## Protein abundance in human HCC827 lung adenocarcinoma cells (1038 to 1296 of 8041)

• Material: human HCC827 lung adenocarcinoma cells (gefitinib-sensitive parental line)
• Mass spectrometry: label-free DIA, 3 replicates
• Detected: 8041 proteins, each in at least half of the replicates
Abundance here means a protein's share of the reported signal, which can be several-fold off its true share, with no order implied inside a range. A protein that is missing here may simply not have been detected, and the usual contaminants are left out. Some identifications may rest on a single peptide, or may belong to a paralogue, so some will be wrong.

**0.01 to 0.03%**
Symbol	Protein id	Protein
ABCE1	P61221	ATP-binding cassette sub-family E member 1
ABHD17B	Q5VST6	Alpha/beta hydrolase domain-containing protein 17B
ACAT1	P24752	Acetyl-CoA acetyltransferase, mitochondrial
ACAT2	Q9BWD1	Acetyl-CoA acetyltransferase, cytosolic
ACIN1	Q9UKV3	Apoptotic chromatin condensation inducer in the nucleus
ACOX1	Q15067	Peroxisomal acyl-coenzyme A oxidase 1
ACOX3	O15254	Peroxisomal acyl-coenzyme A oxidase 3
ACTR2	P61160	Actin-related protein 2
AGL	P35573	Glycogen debranching enzyme
AK4	P27144	Adenylate kinase 4, mitochondrial
AKR1A1	P14550	Aldo-keto reductase family 1 member A1
AKR1B1	P15121	Aldo-keto reductase family 1 member B1
AKT1	P31749	RAC-alpha serine/threonine-protein kinase
ALDH1L2	Q3SY69	Mitochondrial 10-formyltetrahydrofolate dehydrogenase
ANKRD17	O75179	Ankyrin repeat domain-containing protein 17
ARCN1	P48444	Coatomer subunit delta
ARL1	P40616	ADP-ribosylation factor-like protein 1
ARPC1A	Q92747	Actin-related protein 2/3 complex subunit 1A
ATG5	Q9H1Y0	Autophagy protein 5
ATP5PB	P24539	ATP synthase peripheral stalk subunit b, mitochondrial
ATP5PF	P18859	ATP synthase peripheral stalk subunit F6, mitochondrial
ATP5PO	P48047	ATP synthase peripheral stalk subunit OSCP, mitochondrial
ATP6V1A	P38606	V-type proton ATPase catalytic subunit A
ATP6V1E1	P36543	V-type proton ATPase subunit E 1
BCAP31	P51572	B-cell receptor-associated protein 31
BOLA2	Q9H3K6	BolA-like protein 2
BORCS7	Q96B45	BLOC-1-related complex subunit 7
BTF3	P20290	Transcription factor BTF3
CAB39	Q9Y376	Calcium-binding protein 39
CACYBP	Q9HB71	Calcyclin-binding protein
CAPNS1	P04632	Calpain small subunit 1
CAPZB	P47756	F-actin-capping protein subunit beta
CARMIL1	Q5VZK9	F-actin-uncapping protein LRRC16A
CAV1	Q03135	Caveolin-1
CBR4	Q8N4T8	3-oxoacyl-[acyl-carrier-protein] reductase
CC2D1B	Q5T0F9	Coiled-coil and C2 domain-containing protein 1B
CCDC22	O60826	Coiled-coil domain-containing protein 22
CCDC91	Q7Z6B0	Coiled-coil domain-containing protein 91
CD109	Q6YHK3	CD109 antigen
CDC73	Q6P1J9	Parafibromin
CDK13	Q14004	Cyclin-dependent kinase 13
CHD8	Q9HCK8	Chromodomain-helicase-DNA-binding protein 8
CHID1	Q9BWS9	Chitinase domain-containing protein 1
CNBP	P62633	CCHC-type zinc finger nucleic acid binding protein
CNPY2	Q9Y2B0	Protein canopy homolog 2
COPS2	P61201	COP9 signalosome complex subunit 2
COX5B	P10606	Cytochrome c oxidase subunit 5B, mitochondrial
CPOX	P36551	Oxygen-dependent coproporphyrinogen-III oxidase, mitochondrial
CPSF1	Q10570	Cleavage and polyadenylation specificity factor subunit 1
DAZAP1	Q96EP5	DAZ-associated protein 1
DDB1	Q16531	DNA damage-binding protein 1
DDX17	Q92841	Probable ATP-dependent RNA helicase DDX17
DDX20	Q9UHI6	Probable ATP-dependent RNA helicase DDX20
DDX42	Q86XP3	ATP-dependent RNA helicase DDX42
DDX60	Q8IY21	Probable ATP-dependent RNA helicase DDX60
DENR	O43583	Density-regulated protein
DIS3	Q9Y2L1	Exosome complex exonuclease RRP44
DNAJA1	P31689	DnaJ homolog subfamily A member 1
DNAJB12	Q9NXW2	DnaJ homolog subfamily B member 12
DYNC1LI1	Q9Y6G9	Cytoplasmic dynein 1 light intermediate chain 1
EBNA1BP2	Q99848	Probable rRNA-processing protein EBP2
ECHS1	P30084	Enoyl-CoA hydratase, mitochondrial
EEA1	Q15075	Early endosome antigen 1
EIF2S3	P41091	Eukaryotic translation initiation factor 2 subunit 3
EIF3F	O00303	Eukaryotic translation initiation factor 3 subunit F
EIF3M	Q7L2H7	Eukaryotic translation initiation factor 3 subunit M
EIF4E	P06730	Eukaryotic translation initiation factor 4E
EIF4H	Q15056	Eukaryotic translation initiation factor 4H
ELAC2	Q9BQ52	Zinc phosphodiesterase ELAC protein 2
ELOC	Q15369	Elongin-C
ENOPH1	Q9UHY7	Enolase-phosphatase E1
EPHX4	Q8IUS5	Epoxide hydrolase 4
ERH	P84090	Enhancer of rudimentary homolog
ESYT1	Q9BSJ8	Extended synaptotagmin-1
EWSR1	Q01844	RNA-binding protein EWS
F11R	Q9Y624	Junctional adhesion molecule A
FARS2	O95363	Phenylalanine--tRNA ligase, mitochondrial
FASTKD2	Q9NYY8	FAST kinase domain-containing protein 2, mitochondrial
FASTKD5	Q7L8L6	FAST kinase domain-containing protein 5, mitochondrial
FRK	P42685	Tyrosine-protein kinase FRK
G6PD	P11413	Glucose-6-phosphate 1-dehydrogenase
GAPVD1	Q14C86	GTPase-activating protein and VPS9 domain-containing protein 1
GEMIN5	Q8TEQ6	Gem-associated protein 5
GLO1	Q04760	Lactoylglutathione lyase
GLUD1	P00367	Glutamate dehydrogenase 1, mitochondrial
GMFB	P60983	Glia maturation factor beta
GNAI2	P04899	Guanine nucleotide-binding protein G(i) subunit alpha-2
GSKIP	Q9P0R6	GSK3B-interacting protein
GSN	P06396	Gelsolin
GSPT1	P15170	Eukaryotic peptide chain release factor GTP-binding subunit ERF3A
GTF3C3	Q9Y5Q9	General transcription factor 3C polypeptide 3
HADHA	P40939	Trifunctional enzyme subunit alpha, mitochondrial
HEATR1	Q9H583	HEAT repeat-containing protein 1
HINT1	P49773	Adenosine 5'-monophosphoramidase HINT1
HKDC1	Q2TB90	Hexokinase HKDC1
HNRNPH3	P31942	Heterogeneous nuclear ribonucleoprotein H3
HNRNPUL2	Q1KMD3	Heterogeneous nuclear ribonucleoprotein U-like protein 2
HSCB	Q8IWL3	Iron-sulfur cluster co-chaperone protein HscB
HSD17B10	Q99714	3-hydroxyacyl-CoA dehydrogenase type-2
HSPA4L	O95757	Heat shock 70 kDa protein 4L
HYOU1	Q9Y4L1	Hypoxia up-regulated protein 1
HYPK	Q9NX55	Huntingtin-interacting protein K
IFI16	Q16666	Gamma-interferon-inducible protein 16
IMMT	Q16891	MICOS complex subunit MIC60
INPPL1	O15357	Phosphatidylinositol 3,4,5-trisphosphate 5-phosphatase 2
INTS4	Q96HW7	Integrator complex subunit 4
IPO7	O95373	Importin-7
IPO8	O15397	Importin-8
KDM1A	O60341	Lysine-specific histone demethylase 1A
KHDRBS1	Q07666	KH domain-containing, RNA-binding, signal transduction-associated protein 1
KIF4A	O95239	Chromosome-associated kinesin KIF4A
KIF5B	P33176	Kinesin-1 heavy chain
LAD1	O00515	Ladinin-1
LUC7L2	Q9Y383	Putative RNA-binding protein Luc7-like 2
LYAR	Q9NX58	Cell growth-regulating nucleolar protein
LYN	P07948	Tyrosine-protein kinase Lyn
MED21	Q13503	Mediator of RNA polymerase II transcription subunit 21
METTL13	Q8N6R0	eEF1A lysine and N-terminal methyltransferase
MFN1	Q8IWA4	Mitofusin-1
MIS12	Q9H081	Protein MIS12 homolog
MPRIP	Q6WCQ1	Myosin phosphatase Rho-interacting protein
MRPL12	P52815	Large ribosomal subunit protein bL12m
MRPL17	Q9NRX2	Large ribosomal subunit protein bL17m
MRTO4	Q9UKD2	mRNA turnover protein 4 homolog
MSH2	P43246	DNA mismatch repair protein Msh2
MVD	P53602	Diphosphomevalonate decarboxylase
MVP	Q14764	Major vault protein
MYO1C	O00159	Unconventional myosin-Ic
NAGPA	Q9UK23	N-acetylglucosamine-1-phosphodiester alpha-N-acetylglucosaminidase
NCLN	Q969V3	BOS complex subunit NCLN
NDUFB10	O96000	NADH dehydrogenase [ubiquinone] 1 beta subcomplex subunit 10
NDUFS2	O75306	NADH dehydrogenase [ubiquinone] iron-sulfur protein 2, mitochondrial
NEMF	O60524	Ribosome quality control complex subunit NEMF
NMI	Q13287	N-myc-interactor
NOL8	Q76FK4	Nucleolar protein 8
NOL9	Q5SY16	Polynucleotide 5'-hydroxyl-kinase NOL9
NOP58	Q9Y2X3	Nucleolar protein 58
NPC2	P61916	NPC intracellular cholesterol transporter 2
NSUN2	Q08J23	RNA cytosine C(5)-methyltransferase NSUN2
NSUN5	Q96P11	28S rRNA (cytosine-C(5))-methyltransferase
OCIAD2	Q56VL3	OCIA domain-containing protein 2
PACSIN2	Q9UNF0	Protein kinase C and casein kinase substrate in neurons protein 2
PAFAH1B2	P68402	Platelet-activating factor acetylhydrolase IB subunit alpha2
PAG1	Q9NWQ8	Phosphoprotein associated with glycosphingolipid-enriched microdomains 1
PDE12	Q6L8Q7	2',5'-phosphodiesterase 12
PDIA5	Q14554	Protein disulfide-isomerase A5
PEX5	P50542	Peroxisomal targeting signal 1 receptor
PFKP	Q01813	ATP-dependent 6-phosphofructokinase, platelet type
PLD2	O14939	Phospholipase D2
PLRG1	O43660	Pleiotropic regulator 1
PLSCR1	O15162	Phospholipid scramblase 1
PMPCA	Q10713	Mitochondrial-processing peptidase subunit alpha
POLR2A	P24928	DNA-directed RNA polymerase II subunit RPB1
POT1	Q9NUX5	Protection of telomeres protein 1
PPA2	Q9H2U2	Inorganic pyrophosphatase 2, mitochondrial
PPCS	Q9HAB8	Phosphopantothenate--cysteine ligase
PPM1G	O15355	Protein phosphatase 1G
PPP1R14B	Q96C90	Protein phosphatase 1 regulatory subunit 14B
PPP1R8	Q12972	Nuclear inhibitor of protein phosphatase 1
PPP2R2A	P63151	Serine/threonine-protein phosphatase 2A 55 kDa regulatory subunit B alpha isoform
PRODH	O43272	Proline dehydrogenase 1, mitochondrial
PRPF3	O43395	U4/U6 small nuclear ribonucleoprotein Prp3
PRPF4	O43172	U4/U6 small nuclear ribonucleoprotein Prp4
PSEN1	P49768	Presenilin-1
PSMA2	P25787	Proteasome subunit alpha type-2
PSMB1	P20618	Proteasome subunit beta type-1
PSMC1	P62191	26S proteasome regulatory subunit 4
PSMC3	P17980	26S proteasome regulatory subunit 6A
PSMC4	P43686	26S proteasome regulatory subunit 6B
PSMD12	O00232	26S proteasome non-ATPase regulatory subunit 12
PSMD13	Q9UNM6	26S proteasome non-ATPase regulatory subunit 13
PSMD4	P55036	26S proteasome non-ATPase regulatory subunit 4
PTPN23	Q9H3S7	Tyrosine-protein phosphatase non-receptor type 23
PYCR1	P32322	Pyrroline-5-carboxylate reductase 1, mitochondrial
Q6ZSR9	Q6ZSR9	Uncharacterized protein FLJ45252
QRSL1	Q9H0R6	Glutamyl-tRNA(Gln) amidotransferase subunit A, mitochondrial
RABEP1	Q15276	Rab GTPase-binding effector protein 1
RAC1	P63000	Ras-related C3 botulinum toxin substrate 1
RAD23A	P54725	UV excision repair protein RAD23 homolog A
RAD23B	P54727	UV excision repair protein RAD23 homolog B
RANBP10	Q6VN20	Ran-binding protein 10
RASAL2	Q9UJF2	Ras GTPase-activating protein nGAP
RBM8A	Q9Y5S9	RNA-binding protein 8A
RCC2	Q9P258	Protein RCC2
RDH10	Q8IZV5	Retinol dehydrogenase 10
RFC3	P40938	Replication factor C subunit 3
RHOA	P61586	Transforming protein RhoA
RHOG	P84095	Rho-related GTP-binding protein RhoG
RIOK2	Q9BVS4	Serine/threonine-protein kinase RIO2
RNH1	P13489	Ribonuclease inhibitor
RPF2	Q9H7B2	Ribosome production factor 2 homolog
RPP30	P78346	Ribonuclease P protein subunit p30
RPS15	P62841	Small ribosomal subunit protein uS19
RTCB	Q9Y3I0	RNA-splicing ligase RtcB homolog
RTN3	O95197	Reticulon-3
S100P	P25815	Protein S100-P
SAR1A	Q9NR31	Small COPII coat GTPase SAR1A
SART1	O43290	U4/U6.U5 tri-snRNP-associated protein 1
SBNO1	A3KN83	Protein strawberry notch homolog 1
SCEL	O95171	Sciellin
SF3B3	Q15393	Splicing factor 3B subunit 3
SLC7A5	Q01650	Large neutral amino acids transporter small subunit 1
SLIRP	Q9GZT3	SRA stem-loop-interacting RNA-binding protein, mitochondrial
SMARCC2	Q8TAQ2	SWI/SNF complex subunit SMARCC2
SNRPA1	P09661	U2 small nuclear ribonucleoprotein A'
SNX6	Q9UNH7	Sorting nexin-6
SPECC1L	Q69YQ0	Cytospin-A
SPINT2	O43291	Kunitz-type protease inhibitor 2
SQOR	Q9Y6N5	Sulfide:quinone oxidoreductase, mitochondrial
SRP14	P37108	Signal recognition particle 14 kDa protein
SRPRA	P08240	Signal recognition particle receptor subunit alpha
SSH2	Q76I76	Protein phosphatase Slingshot homolog 2
STAT3	P40763	Signal transducer and activator of transcription 3
STING1	Q86WV6	Stimulator of interferon genes protein
STX8	Q9UNK0	Syntaxin-8
STXBP2	Q15833	Syntaxin-binding protein 2
SUMO3	P55854	Small ubiquitin-related modifier 3
SUPT16H	Q9Y5B9	FACT complex subunit SPT16
SVIL	O95425	Supervillin
TBK1	Q9UHD2	Serine/threonine-protein kinase TBK1
TBRG4	Q969Z0	FAST kinase domain-containing protein 4
TFG	Q92734	Protein TFG
THOC2	Q8NI27	THO complex subunit 2
THOC5	Q13769	THO complex subunit 5
TIMM44	O43615	Mitochondrial import inner membrane translocase subunit TIM44
TJAP1	Q5JTD0	Tight junction-associated protein 1
TM9SF4	Q92544	Transmembrane 9 superfamily member 4
TMCC3	Q9ULS5	Transmembrane and coiled-coil domain protein 3
TMEM109	Q9BVC6	Voltage-gated monoatomic cation channel TMEM109
TMEM38B	Q9NVV0	Trimeric intracellular cation channel type B
TNKS1BP1	Q9C0C2	182 kDa tankyrase-1-binding protein
TNPO3	Q9Y5L0	Transportin-3
TOM1	O60784	Target of Myb1 membrane trafficking protein
TRA2B	P62995	Transformer-2 protein homolog beta
TRMT10C	Q7L0Y3	tRNA methyltransferase 10 homolog C
TSFM	P43897	Elongation factor Ts, mitochondrial
TTC4	O95801	Tetratricopeptide repeat protein 4
UBE2F	Q969M7	NEDD8-conjugating enzyme UBE2F
UBE2L3	P68036	Ubiquitin-conjugating enzyme E2 L3
UBE2S	Q16763	Ubiquitin-conjugating enzyme E2 S
UBE2V1	Q13404	Ubiquitin-conjugating enzyme E2 variant 1
UPF3B	Q9BZI7	Regulator of nonsense transcripts 3B
USP32	Q8NFA0	Ubiquitin carboxyl-terminal hydrolase 32
USP5	P45974	Ubiquitin carboxyl-terminal hydrolase 5
UTP25	Q68CQ4	U3 small nucleolar RNA-associated protein 25 homolog
UTP6	Q9NYH9	U3 small nucleolar RNA-associated protein 6 homolog
VARS1	P26640	Valine--tRNA ligase
VPS33B	Q9H267	Vacuolar protein sorting-associated protein 33B
VPS35L	Q7Z3J2	VPS35 endosomal protein-sorting factor-like
VRK1	Q99986	Serine/threonine-protein kinase VRK1
VTA1	Q9NP79	Vacuolar protein sorting-associated protein VTA1 homolog
WDR43	Q15061	WD repeat-containing protein 43
WDR44	Q5JSH3	WD repeat-containing protein 44
WDR46	O15213	WD repeat-containing protein 46
XPO6	Q96QU8	Exportin-6
XPO7	Q9UIA9	Exportin-7
YARS2	Q9Y2Z4	Tyrosine--tRNA ligase, mitochondrial
ZCCHC8	Q6NZY4	Zinc finger CCHC domain-containing protein 8
ZNF207	O43670	BUB3-interacting and GLEBS motif-containing protein ZNF207